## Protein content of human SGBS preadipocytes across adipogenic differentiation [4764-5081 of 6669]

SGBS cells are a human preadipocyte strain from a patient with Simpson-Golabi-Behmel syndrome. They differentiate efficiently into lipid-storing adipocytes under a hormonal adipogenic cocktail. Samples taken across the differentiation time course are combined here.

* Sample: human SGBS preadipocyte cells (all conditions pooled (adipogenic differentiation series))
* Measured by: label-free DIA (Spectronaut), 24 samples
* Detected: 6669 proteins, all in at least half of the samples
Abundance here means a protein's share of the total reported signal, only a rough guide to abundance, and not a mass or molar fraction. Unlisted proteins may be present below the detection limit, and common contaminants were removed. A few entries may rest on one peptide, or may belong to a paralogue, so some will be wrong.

Prolyl 3-hydroxylase 2 (P3H2): 14 ppm, seen in 20 of 24; Zinc finger protein 346 (ZNF346): 14 ppm; Protein misato homolog 1 (MSTO1): 14 ppm; Cytosolic iron-sulfur assembly component 3 (CIAO3): 14 ppm; Bromodomain-containing protein 8 (BRD8): 14 ppm, seen in 23 of 24; Isoform of Q9Y6M7, Anion exchange protein (SLC4A7): 14 ppm; Breakpoint cluster region protein (BCR): 14 ppm; Ephrin type-B receptor 2 (EPHB2): 14 ppm, seen in 23 of 24; Ras-associated and pleckstrin homology domains-containing protein 1 (RAPH1): 14 ppm; Macrosialin (CD68): 14 ppm, seen in 21 of 24; Coordinator of PRMT5 and differentiation stimulator (COPRS): 14 ppm, seen in 23 of 24; AN1-type zinc finger protein 3 (ZFAND3): 14 ppm, seen in 16 of 24; Exportin-5 (XPO5): 14 ppm; Atypical kinase COQ8B, mitochondrial (COQ8B): 14 ppm, seen in 23 of 24; Dehydrodolichyl diphosphate synthase complex subunit NUS1 (NUS1): 14 ppm, seen in 20 of 24; General transcription factor 3C polypeptide 5 (GTF3C5): 14 ppm; Synaptic vesicle glycoprotein 2A (SV2A): 14 ppm, seen in 21 of 24; Active breakpoint cluster region-related protein (ABR): 14 ppm.
Tripartite motif-containing protein 26 (TRIM26): 14 ppm; Guanine nucleotide-binding protein G(I)/G(S)/G(O) subunit gamma-12 (GNG12): 13 ppm; Protein UXT (UXT): 13 ppm; Adhesion G-protein coupled receptor V1 (ADGRV1): 13 ppm, seen in 22 of 24; Proenkephalin-A (PENK): 13 ppm, seen in 23 of 24; Coiled-coil and C2 domain-containing protein 1B (CC2D1B): 13 ppm; Pseudouridylate synthase TRUB1 (TRUB1): 13 ppm; Forkhead box protein K1 (FOXK1): 13 ppm; Protein ILRUN (ILRUN): 13 ppm; Cyclin-Y (CCNY): 13 ppm; Isoform of Q8TB36, Ganglioside-induced differentiation-associated protein 1 (GDAP1): 13 ppm, seen in 23 of 24; Kelch-like protein 22 (KLHL22): 13 ppm; WD repeat-containing protein 5 (WDR5): 13 ppm; 11-beta-hydroxysteroid dehydrogenase type 2 (HSD11B2): 13 ppm, seen in 19 of 24; Negative elongation factor B (NELFB): 13 ppm; C1GALT1-specific chaperone 1 (C1GALT1C1): 13 ppm; BLOC-1-related complex subunit 6 (BORCS6): 13 ppm; Ubiquitin carboxyl-terminal hydrolase 11 (USP11): 13 ppm.
Ankyrin repeat domain-containing protein 13A (ANKRD13A): 13 ppm; Tetratricopeptide repeat protein 21B (TTC21B): 13 ppm; ATPase family AAA domain-containing protein 3B (ATAD3B): 13 ppm; Histone-lysine N-methyltransferase EHMT2 (EHMT2): 13 ppm; Golgin subfamily A member 1 (GOLGA1): 13 ppm; Nucleotidyltransferase MB21D2 (MB21D2): 13 ppm; Protein adenylyltransferase SelO, mitochondrial (SELENOO): 13 ppm; Transmembrane protein 177 (TMEM177): 13 ppm, seen in 13 of 24; Polyglutamine-binding protein 1 (PQBP1): 13 ppm; Nucleolar complex protein 4 homolog (NOC4L): 13 ppm; Active regulator of SIRT1 (RPS19BP1): 13 ppm, seen in 19 of 24; Golgi apparatus membrane protein TVP23 homolog C (TVP23C/TVP23B): 13 ppm, seen in 22 of 24; tRNA (34-2'-O)-methyltransferase regulator WDR6 (WDR6): 13 ppm; Misshapen-like kinase 1 (MINK1): 13 ppm; Latent-transforming growth factor beta-binding protein 4 (LTBP4): 13 ppm, seen in 20 of 24; Insulin-like growth factor-binding protein 5 (IGFBP5): 13 ppm, seen in 23 of 24; Methenyltetrahydrofolate synthase domain-containing protein (MTHFSD): 13 ppm; Intersectin-2 (ITSN2): 13 ppm.
Bifunctional UDP-N-acetylglucosamine 2-epimerase/N-acetylmannosamine kinase (GNE): 13 ppm; Splicing factor 45 (RBM17): 13 ppm; Protein FAM98C (FAM98C): 13 ppm, seen in 21 of 24; Protein FAM234A (FAM234A): 13 ppm, seen in 22 of 24; Xylosyltransferase 2 (XYLT2): 13 ppm; Zinc finger protein 638 (ZNF638): 13 ppm; Cyclin-G-associated kinase (GAK): 13 ppm; Mediator of DNA damage checkpoint protein 1 (MDC1): 13 ppm; Double-stranded RNA-binding protein Staufen homolog 2 (STAU2): 13 ppm; Leiomodin-1 (LMOD1): 13 ppm, seen in 17 of 24; Copper-transporting ATPase 1 (ATP7A): 13 ppm; Elongator complex protein 5 (ELP5): 13 ppm, seen in 23 of 24; Rho GTPase-activating protein 35 (ARHGAP35): 13 ppm; tRNA (uracil-5-)-methyltransferase homolog A (TRMT2A): 13 ppm; RISC-loading complex subunit TARBP2 (TARBP2): 13 ppm; Rabankyrin-5 (ANKFY1): 13 ppm; Protocadherin-18 (PCDH18): 13 ppm; DNA-directed RNA polymerases I, II, and III subunit RPABC3 (POLR2H): 13 ppm.
Renalase (RNLS): 13 ppm; Bax inhibitor 1 (TMBIM6): 13 ppm; Transmembrane protein 41B (TMEM41B): 13 ppm, seen in 23 of 24; 12S rRNA N(4)-cytidine methyltransferase METTL15 (METTL15): 13 ppm, seen in 23 of 24; TBC1 domain family member 10A (TBC1D10A): 13 ppm; Calcium uptake protein 3, mitochondrial (MICU3): 13 ppm, seen in 23 of 24; Polycystin-2 (PKD2): 13 ppm; Putative GTP-binding protein 6 (GTPBP6): 13 ppm; Isoform of P61160, Actin-related protein 2 (ACTR2): 13 ppm, seen in 19 of 24; MICAL-like protein 1 (MICALL1): 13 ppm; F-box/WD repeat-containing protein 9 (FBXW9): 13 ppm, seen in 20 of 24; 7-methylguanosine phosphate-specific 5'-nucleotidase (NT5C3B): 13 ppm; DNA ligase 4 (LIG4): 13 ppm; Store-operated calcium entry-associated regulatory factor (SARAF): 13 ppm; Arf-GAP with SH3 domain, ANK repeat and PH domain-containing protein 3 (ASAP3): 13 ppm; Regulator of G-protein signaling 3 (RGS3): 13 ppm; Ubiquitin-conjugating enzyme E2 variant 2 (UBE2V2): 13 ppm; Cytokine receptor-like factor 1 (CRLF1): 13 ppm.
WW domain-containing transcription regulator protein 1 (WWTR1): 13 ppm; Autophagy-related protein 2 homolog B (ATG2B): 13 ppm; Paired amphipathic helix protein Sin3a (SIN3A): 13 ppm; Mitochondrial coenzyme A diphosphatase NUDT8 (NUDT8): 13 ppm, seen in 19 of 24; Phosphatidylinositol 3-kinase regulatory subunit beta (PIK3R2): 13 ppm; Mitochondrial intermembrane space import and assembly protein 40 (CHCHD4): 13 ppm; Inactive N-acetylated-alpha-linked acidic dipeptidase-like protein 2 (NAALADL2): 13 ppm, seen in 23 of 24; Protein mono-ADP-ribosyltransferase PARP10 (PARP10): 13 ppm; TNF receptor-associated factor 2 (TRAF2): 13 ppm; SOSS complex subunit B2 (NABP1/NABP2): 13 ppm; Alpha-tocopherol transfer protein-like (TTPAL): 13 ppm; Extracellular sulfatase Sulf-1 (SULF1): 13 ppm; 3 beta-hydroxysteroid dehydrogenase type 7 (HSD3B7): 13 ppm; BET1-like protein (BET1L): 13 ppm; BBSome complex member BBS2 (BBS2): 13 ppm, seen in 23 of 24; Mediator of RNA polymerase II transcription subunit 8 (MED8): 13 ppm; PDZ domain-containing protein 11 (PDZD11): 13 ppm; Serine/threonine-protein kinase RIO2 (RIOK2): 13 ppm.
Protein PIGBOS1 (PIGBOS1): 13 ppm, seen in 22 of 24; N-alpha-acetyltransferase 25, NatB auxiliary subunit (NAA25): 13 ppm; Molybdenum cofactor sulfurase (MOCOS): 13 ppm; Transmembrane and coiled-coil domain-containing protein 3 (TMCO3): 13 ppm, seen in 22 of 24; Vacuolar protein sorting-associated protein 26C (VPS26C): 13 ppm; Perilipin-2 (PLIN2): 13 ppm; Bifunctional epoxide hydrolase 2 (EPHX2): 13 ppm; Transforming growth factor beta-1 proprotein (TGFB1): 13 ppm; Galactosylgalactosylxylosylprotein 3-beta-glucuronosyltransferase 3 (B3GAT3): 13 ppm; Bone morphogenetic protein 1 (BMP1): 13 ppm; Transforming acidic coiled-coil-containing protein 1 (TACC1): 13 ppm; Ubiquitin carboxyl-terminal hydrolase 28 (USP28): 13 ppm, seen in 13 of 24; Structural maintenance of chromosomes flexible hinge domain-containing protein 1 (SMCHD1): 13 ppm; Anaphase-promoting complex subunit 4 (ANAPC4): 13 ppm; E3 ubiquitin ligase RNF121 (RNF121): 13 ppm, seen in 17 of 24; taurus) 55 kDa protein (ENSEMBL:ENSBTAP00000018574): 13 ppm; Probable ATP-dependent RNA helicase DDX20 (DDX20): 13 ppm; E3 ubiquitin-protein ligase BRE1B (RNF40): 13 ppm.
Ribosomal protein S6 kinase beta-1 (RPS6KB1): 13 ppm; Mitogen-activated protein kinase 7 (MAPK7): 13 ppm; A-kinase anchor protein 8-like (AKAP8L): 13 ppm; DnaJ homolog subfamily C member 2 (DNAJC2): 13 ppm; FYVE, RhoGEF and PH domain-containing protein 4 (FGD4): 13 ppm; Putative heat shock protein HSP 90-alpha A4 (HSP90AA4P): 13 ppm, seen in 18 of 24; TM2 domain-containing protein 2 (TM2D2): 13 ppm; Prolyl 3-hydroxylase OGFOD1 (OGFOD1): 13 ppm, seen in 19 of 24; Isoform of Q9C040, Tripartite motif-containing protein 2 (TRIM2): 13 ppm, seen in 22 of 24; Cyclin-dependent kinase 4 (CDK4): 13 ppm; Ubiquitin-like FUBI-ribosomal protein eS30 fusion protein (FAU): 13 ppm, seen in 16 of 24; Secretory carrier-associated membrane protein 1 (SCAMP1): 13 ppm; rRNA methyltransferase 3, mitochondrial (MRM3): 13 ppm, seen in 23 of 24; Protein NEDD1 (NEDD1): 13 ppm; Tetratricopeptide repeat protein 4 (TTC4): 13 ppm; Lysine-specific histone demethylase 1A (KDM1A): 13 ppm; Transient receptor potential cation channel subfamily V member 2 (TRPV2): 13 ppm, seen in 20 of 24; General transcription and DNA repair factor IIH helicase/translocase subunit XPB (ERCC3): 13 ppm.
Phosphatidylinositol 5-phosphate 4-kinase type-2 alpha (PIP4K2A): 13 ppm; Serine/threonine-protein kinase STK11 (STK11): 13 ppm, seen in 22 of 24; Transmembrane protein 263 (TMEM263): 13 ppm; BMP-binding endothelial regulator protein (BMPER): 13 ppm; Ribosome-releasing factor 2, mitochondrial (GFM2): 13 ppm; Protein Smaug homolog 2 (SAMD4B): 13 ppm; Tetratricopeptide repeat protein 7B (TTC7B): 13 ppm; Out at first protein homolog (OAF): 13 ppm; Glucose-induced degradation protein 4 homolog (GID4): 13 ppm, seen in 18 of 24; Large ribosomal subunit protein mL52 (MRPL52): 13 ppm; Flap endonuclease 1 (FEN1): 13 ppm, seen in 15 of 24; Isoform of Q6IPM2, IQ domain-containing protein E (IQCE): 13 ppm, seen in 23 of 24; Metal cation symporter ZIP14 (SLC39A14): 13 ppm, seen in 23 of 24; Sodium/hydrogen exchanger 1 (SLC9A1): 12 ppm; Beta-1,4-galactosyltransferase 7 (B4GALT7): 12 ppm; Solute carrier family 2, facilitated glucose transporter member 10 (SLC2A10): 12 ppm; Ubiquilin-4 (UBQLN4): 12 ppm; DDB1- and CUL4-associated factor 1 (DCAF1): 12 ppm.
Pseudouridylate synthase 7 homolog (PUS7): 12 ppm, seen in 23 of 24; Segment polarity protein dishevelled homolog DVL-2 (DVL2): 12 ppm; Retrotransposon-derived protein PEG10 (PEG10): 12 ppm; Transcription elongation factor 1 homolog (ELOF1): 12 ppm, seen in 23 of 24; DDB1- and CUL4-associated factor 11 (DCAF11): 12 ppm; General transcription factor IIF subunit 1 (GTF2F1): 12 ppm; Putative Polycomb group protein ASXL2 (ASXL2): 12 ppm, seen in 19 of 24; Ran-binding protein 9 (RANBP9): 12 ppm; SEC14-like protein 2 (SEC14L2): 12 ppm, seen in 16 of 24; RCC1-like G exchanging factor-like protein (RCC1L): 12 ppm; WD repeat domain phosphoinositide-interacting protein 1 (WIPI1): 12 ppm; Target of EGR1 protein 1 (TOE1): 12 ppm, seen in 15 of 24; Nuclear distribution protein nudE homolog 1 (NDE1): 12 ppm; Non-histone chromosomal protein HMG-17 (HMGN2): 12 ppm, seen in 23 of 24; Tetratricopeptide repeat protein 17 (TTC17): 12 ppm; Breast cancer anti-estrogen resistance protein 1 (BCAR1): 12 ppm; Paralemmin-1 (PALM): 12 ppm, seen in 21 of 24; Ras-related protein Rab-19 (RAB19): 12 ppm.
Sideroflexin-5 (SFXN5): 12 ppm; Nonsense-mediated mRNA decay factor SMG7 (SMG7): 12 ppm; Telomere length regulation protein TEL2 homolog (TELO2): 12 ppm; Protein transport protein Sec23B (SEC23B): 12 ppm; Protein cholesin (CHLSN): 12 ppm; Cilia- and flagella-associated protein 36 (CFAP36): 12 ppm, seen in 20 of 24; Shiftless antiviral inhibitor of ribosomal frameshifting protein (SHFL): 12 ppm; Tetratricopeptide repeat protein 27 (TTC27): 12 ppm; Tyrosine-protein kinase Fer (FER): 12 ppm; Integrator complex assembly factor WDR73 (WDR73): 12 ppm; Integrator complex subunit 14 (INTS14): 12 ppm, seen in 21 of 24; Cyclin-dependent kinase 2-interacting protein (CINP): 12 ppm; Low-density lipoprotein receptor-related protein 10 (LRP10): 12 ppm, seen in 20 of 24; Homer protein homolog 3 (HOMER3): 12 ppm; Cap-specific mRNA (nucleoside-2'-O-)-methyltransferase 1 (CMTR1): 12 ppm; Mitochondrial peptide methionine sulfoxide reductase (MSRA): 12 ppm, seen in 21 of 24; Glutathione hydrolase 7 (GGT7): 12 ppm; Peroxisomal ATPase PEX1 (PEX1): 12 ppm.
RNA polymerase I-specific transcription initiation factor RRN3 (RRN3): 12 ppm; TATA-binding protein-associated factor 172 (BTAF1): 12 ppm; ATP-dependent RNA helicase DDX50 (DDX50): 12 ppm; E3 ubiquitin-protein ligase UBR3 (UBR3): 12 ppm; COMM domain-containing protein 8 (COMMD8): 12 ppm; Nucleolar complex protein 3 homolog (NOC3L): 12 ppm; Protein-associating with the carboxyl-terminal domain of ezrin (SCYL3): 12 ppm; STAM-binding protein (STAMBP): 12 ppm; Serine racemase (SRR): 12 ppm; Lumican (LUM): 12 ppm; PX domain-containing protein 1 (PXDC1): 12 ppm, seen in 18 of 24; Junctional cadherin 5-associated protein (JCAD): 12 ppm; Serine/threonine-protein kinase VRK2 (VRK2): 12 ppm, seen in 18 of 24; Sister chromatid cohesion protein PDS5 homolog B (PDS5B): 12 ppm; Cytochrome c oxidase copper chaperone (COX17): 12 ppm; Zinc finger MIZ domain-containing protein 1 (ZMIZ1): 12 ppm; Protein C10 (C12orf57): 12 ppm; Diacylglycerol kinase alpha (DGKA): 12 ppm.
E3 ubiquitin-protein ligase Midline-1 (MID1): 12 ppm; E3 ubiquitin-protein ligase UBR1 (UBR1): 12 ppm; NADH-cytochrome b5 reductase 2 (CYB5R2): 12 ppm; Leukocyte receptor cluster member 9 (LENG9): 12 ppm, seen in 22 of 24; RAF proto-oncogene serine/threonine-protein kinase (RAF1): 12 ppm; Replication factor C subunit 1 (RFC1): 12 ppm; 40-kDa huntingtin-associated protein (F8A1): 12 ppm; TP53-regulated inhibitor of apoptosis 1 (TRIAP1): 12 ppm; Mitogen-activated protein kinase kinase kinase kinase 5 (MAP4K5): 12 ppm, seen in 23 of 24; Latexin (LXN): 12 ppm; Ras-related protein Rab-43 (RAB43): 12 ppm; Methylsterol monooxygenase 1 (MSMO1): 12 ppm, seen in 21 of 24; Ciliary neurotrophic factor receptor subunit alpha (CNTFR): 12 ppm, seen in 18 of 24; Thyroid transcription factor 1-associated protein 26 (CCDC59): 12 ppm; AP-4 complex subunit epsilon-1 (AP4E1): 12 ppm; Serine/threonine-protein kinase PLK1 (PLK1): 12 ppm, seen in 23 of 24; Isoform of Q07912, Non-specific protein-tyrosine kinase (TNK2): 12 ppm; RRP15-like protein (RRP15): 12 ppm.
Anaphase-promoting complex subunit 5 (ANAPC5): 12 ppm; Galactocerebrosidase (GALC): 12 ppm, seen in 22 of 24; Polymerase delta-interacting protein 3 (POLDIP3): 12 ppm; CDK2-associated and cullin domain-containing protein 1 (CACUL1): 12 ppm, seen in 23 of 24; Rho GTPase-activating protein 10 (ARHGAP10): 12 ppm; La-related protein 7 (LARP7): 12 ppm; Mitochondrial assembly of ribosomal large subunit protein 1 (MALSU1): 12 ppm, seen in 23 of 24; Deubiquitinating protein VCPIP1 (VCPIP1): 12 ppm; Cyclic AMP-dependent transcription factor ATF-6 beta (ATF6B): 12 ppm, seen in 20 of 24; Angiomotin-like protein 2 (AMOTL2): 12 ppm; Cytotoxic granule associated RNA binding protein TIA1 (TIA1): 12 ppm; MARVEL domain-containing protein 1 (MARVELD1): 12 ppm, seen in 22 of 24; Proteasomal ubiquitin receptor ADRM1 (ADRM1): 12 ppm; Tyrosine-protein phosphatase non-receptor type 13 (PTPN13): 12 ppm; Coiled-coil domain-containing protein 43 (CCDC43): 12 ppm; Arf-GAP with GTPase, ANK repeat and PH domain-containing protein 3 (AGAP3): 12 ppm; Disco-interacting protein 2 homolog A (DIP2A): 12 ppm; Terminal uridylyltransferase 7 (TUT7): 12 ppm.
UPF0729 protein C18orf32 (C18orf32): 12 ppm; Lysophosphatidic acid phosphatase type 6 (ACP6): 12 ppm, seen in 22 of 24; DNA polymerase beta (POLB): 12 ppm, seen in 22 of 24; Ribosome biogenesis protein NOP53 (NOP53): 12 ppm; Gamma-glutamylaminecyclotransferase (GGACT): 12 ppm; Protein mono-ADP-ribosyltransferase PARP12 (PARP12): 12 ppm, seen in 23 of 24; Transcription factor ETV6 (ETV6): 12 ppm; Mannan-binding lectin serine protease 1 (MASP1): 12 ppm, seen in 22 of 24; Colorectal mutant cancer protein (MCC): 12 ppm, seen in 19 of 24; 2'-5'-oligoadenylate synthase-like protein (OASL): 12 ppm, seen in 19 of 24; YTH domain-containing protein 1 (YTHDC1): 12 ppm; A-kinase anchor protein 8 (AKAP8): 12 ppm; cAMP-dependent protein kinase type I-beta regulatory subunit (PRKAR1B): 12 ppm, seen in 21 of 24; Nucleosome assembly protein 1-like 5 (NAP1L5): 12 ppm, seen in 14 of 24; Ankyrin repeat and SAM domain-containing protein 1A (ANKS1A): 12 ppm; Protein spinster homolog 1 (SPNS1): 12 ppm; Serine/threonine-protein phosphatase 2A 65 kDa regulatory subunit A beta isoform (PPP2R1B): 12 ppm; DNA polymerase subunit gamma-2 (POLG2): 12 ppm, seen in 23 of 24.
[Pyruvate dehydrogenase [acetyl-transferring]]-phosphatase 1, mitochondrial (PDP1): 12 ppm; 1-phosphatidylinositol 4,5-bisphosphate phosphodiesterase delta-4 (PLCD4): 12 ppm, seen in 15 of 24; Cell division cycle protein 23 homolog (CDC23): 12 ppm; WD repeat-containing protein 41 (WDR41): 12 ppm; Protein AATF (AATF): 12 ppm, seen in 21 of 24; Chromosome alignment-maintaining phosphoprotein 1 (CHAMP1): 12 ppm; TSC22 domain family protein 1 (TSC22D1): 12 ppm; NTF2-related export protein 2 (NXT2/NXT1): 12 ppm; Alsin (ALS2): 12 ppm; Septin-5 (SEPTIN5): 12 ppm; Inositol hexakisphosphate and diphosphoinositol-pentakisphosphate kinase 2 (PPIP5K2): 12 ppm; tRNA wybutosine-synthesizing protein 5 (TYW5): 12 ppm, seen in 21 of 24; Intraflagellar transport protein 27 homolog (IFT27): 12 ppm; Phosphatidylinositol 4-phosphate 5-kinase type-1 alpha (PIP5K1A): 12 ppm, seen in 23 of 24; CKLF-like MARVEL transmembrane domain-containing protein 3 (CMTM3): 12 ppm, seen in 19 of 24; CXXC-type zinc finger protein 1 (CXXC1): 12 ppm, seen in 23 of 24; Sulfhydryl oxidase 1 (QSOX1): 12 ppm; Prolargin (PRELP): 12 ppm, seen in 22 of 24.
A-kinase anchor protein 13 (AKAP13): 12 ppm; ATP-binding cassette sub-family D member 2 (ABCD2): 12 ppm, seen in 16 of 24; NADH dehydrogenase [ubiquinone] 1 alpha subcomplex subunit 2 (NDUFA2): 12 ppm, seen in 19 of 24; Multimerin-2 (MMRN2): 11 ppm, seen in 13 of 24; WD repeat domain phosphoinositide-interacting protein 4 (WDR45): 11 ppm; Divergent protein kinase domain 1A (DIPK1A): 11 ppm; Transmembrane anterior posterior transformation protein 1 homolog (TAPT1): 11 ppm; AFG1-like ATPase (AFG1L): 11 ppm, seen in 16 of 24; Dynein light chain 2, cytoplasmic (DYNLL2): 11 ppm, seen in 18 of 24; Mitochondrial glutamate carrier 2 (SLC25A18): 11 ppm, seen in 18 of 24; Diphthine methyl ester synthase (DPH5): 11 ppm; Telomeric repeat-binding factor 2-interacting protein 1 (TERF2IP): 11 ppm; Selenoprotein N (SELENON): 11 ppm, seen in 15 of 24; Glycerol-3-phosphate acyltransferase 3 (GPAT3): 11 ppm, seen in 17 of 24; Mediator of RNA polymerase II transcription subunit 30 (MED30): 11 ppm; DNA-directed RNA polymerase II subunit RPB1 (POLR2A): 11 ppm; Zinc-alpha-2-glycoprotein (AZGP1): 11 ppm, seen in 19 of 24; Pre-mRNA-processing factor 39 (PRPF39): 11 ppm, seen in 15 of 24.
Forkhead box protein O1 (FOXO1): 11 ppm, seen in 21 of 24; Ras and Rab interactor 1 (RIN1): 11 ppm; Interleukin-6 receptor subunit beta (IL6ST): 11 ppm; Nuclear receptor-binding protein 2 (NRBP2): 11 ppm; M-phase phosphoprotein 8 (MPHOSPH8): 11 ppm, seen in 22 of 24; Protein salvador homolog 1 (SAV1): 11 ppm, seen in 16 of 24; Helicase-like transcription factor (HLTF): 11 ppm; Polyhomeotic-like protein 2 (PHC2): 11 ppm, seen in 22 of 24; Tensin-3 (TNS3): 11 ppm, seen in 23 of 24; Myotubularin-related protein 12 (MTMR12): 11 ppm; Enoyl-CoA hydratase domain-containing protein 2, mitochondrial (ECHDC2): 11 ppm, seen in 16 of 24; Septin-6 (SEPTIN6): 11 ppm, seen in 22 of 24.